Homo sapiens CCL5 – C-C motif chemokine 5 [P13501]

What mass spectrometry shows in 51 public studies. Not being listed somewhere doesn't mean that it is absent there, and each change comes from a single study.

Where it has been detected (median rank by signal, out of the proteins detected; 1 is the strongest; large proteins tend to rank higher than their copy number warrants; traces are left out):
platelets | #300 of 3100 (7 studies, 210 to 1100)
blood platelets | #350 of 1900 (3 studies, 86 to 430)
blood serum | #690 of 1300 (1 study)
CD8+ CAR-T cells | #2200 of 6400 (1 study)
T cells | #2000 of 5300 (2 studies, 1000 to 3000)
peripheral blood mononuclear cells | #2700 of 6300 (3 studies, 520 to 3400)
THP-1 macrophages | #2600 of 5100 (4 studies, 1000 to 4100)
monocyte-derived macrophages | #3000 of 6300 (2 studies, 1900 to 4200)
occipital artery | #2500 of 4200 (1 study)
CD4+CCR6+ T cells | #2800 of 5000 (1 study)
temporal artery | #2700 of 4200 (1 study)
bone marrow plasma cells | #2800 of 4400 (2 studies, 1800 to 3900)
MOLM-13 cells | #3300 of 5800 (1 study)
CD4+ CAR-T cells | #3500 of 5100 (1 study)
NB4 cells | #3800 of 6000 (1 study)
lymphoma cell lines | #5000 of 9100 (1 study)
pancreatic tumor | #5600 of 8200 (2 studies, 5200 to 6100)

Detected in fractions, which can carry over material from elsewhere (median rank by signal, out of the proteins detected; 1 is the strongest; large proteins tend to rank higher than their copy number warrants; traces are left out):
platelets, secretome | #89 of 1900 (1 study)
blood plasma, depleted of abundant proteins | #230 of 2200 (3 studies, 160 to 500)
platelets, extracellular vesicles | #130 of 570 (2 studies, 28 to 230)
bone marrow mesenchymal stem cells, culture medium | #260 of 870 (1 study)
fibroblasts, organelles (Homo sapiens with Murine respirovirus) | #1900 of 6700 (1 study)

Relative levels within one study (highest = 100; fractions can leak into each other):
BT-549 cells 100, HCC1937 cells 73, HCC70 cells 63, HCC1569 cells 50, down to MCF7 cells 30
TALL-104 cells 100, ALL-PO cells 12, A3 cells 11, KARPAS-45 cells 10, down to Kasumi-9 cells 9

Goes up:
nsp15 K290A EndoU mutant vs wild-type SARS-CoV-2 (72 h), in human stem cell-derived lung alveolar type II epithelial cells: 3.8-fold (n=3)
inflammatory cytokines (TNF-alpha, IL-6, sIL-6R) vs untreated, in culture medium of human articular cartilage explants: 14-fold (n=3, technical repeats)
Sendai virus infection vs uninfected, in subcellular fractions of human fibroblast cells: 3.3-fold (n=3)
Sendai virus (4 h) vs uninfected, in human fibroblast cells: 1.9-fold (n=2)
Sendai virus (6 h) vs uninfected, in human fibroblast cells: 8-fold (n=2)
Sendai virus (8 h) vs uninfected, in human fibroblast cells: 23-fold (n=2)
sodium butyrate plus IL-5 (5 days) vs undifferentiated, in human HL-60 clone 15 cells: quantified only in Butyrate + IL-5 (n=4)
LPS (6 h) vs unstimulated, in human iPSC-derived macrophages (KOLF2 line) differentiated in culture: 22-fold (n=3)
LPS (24 h) vs unstimulated, in human iPSC-derived macrophages (KOLF2 line) differentiated in culture: 3.5-fold (n=3)
heat-inactivated MVA (12 h) vs mock-infected (12 h), in PMA-differentiated human THP-1 macrophages: 4.3-fold (n=2)
M1 polarisation (IFN-γ and LPS) vs unpolarised M0, in serum-free conditioned medium from PMA-differentiated human THP-1 macrophages: quantified only in M1 (n=3)
tRNALeu(TAA) transfection vs no tRNA, both with 100 nM camptothecin, in human TOV-112D ovarian cancer cells treated with transfection reagent: quantified only in CPT + tRNALeu (n=3)
reconditioning with whole blood vs decellularized, in tissue-engineered human veins: 6.9-fold (n=15)

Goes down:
active MSC-EV preparations vs platelet lysate EV control, in extracellular vesicles from conditioned medium of human bone marrow mesenchymal stromal cells vs extracellular vesicles prepared from unconditioned platelet lysate-supplemented culture medium: 2-fold (n=3)
stimulation (anti-CD3/CD28, IL-12, IL-18, 18 h) vs IL-2 only, in IL-2 expanded human MAIT cells isolated from blood and cultured: 6.6-fold (n=4)
IFN-γ (24 h) vs no IFN-γ, both with negative control siRNA, in human NCI-H1944 lung adenocarcinoma cells: 1.4-fold (n=3)
IFN-γ (48 h) vs no IFN-γ, both with negative control siRNA, in human NCI-H1944 lung adenocarcinoma cells: 2.1-fold (n=3)
IFN-γ (24 h) vs no IFN-γ, both with PTP4A1 siRNA, in human NCI-H1944 lung adenocarcinoma cells: 1.8-fold (n=3)
IFN-γ (48 h) vs no IFN-γ, both with PTP4A1 siRNA, in human NCI-H1944 lung adenocarcinoma cells: 2.6-fold (n=3)

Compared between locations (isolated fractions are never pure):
nucleus vs cytosol, resting cells, in Homo sapiens CD4+ T cells: 5.2-fold higher (n=3)